# Neurospora crassa his-3 Histidine biosynthesis trifunctional protein

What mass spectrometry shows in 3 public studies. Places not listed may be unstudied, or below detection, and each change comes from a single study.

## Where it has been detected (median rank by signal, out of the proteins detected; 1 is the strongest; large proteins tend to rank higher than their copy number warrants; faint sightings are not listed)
  mycelium: #120 of 3600 (1 study)
  cultured cells: #120 of 3200 (2 studies, 120 to 130)
  conidia: #180 of 3600 (1 study)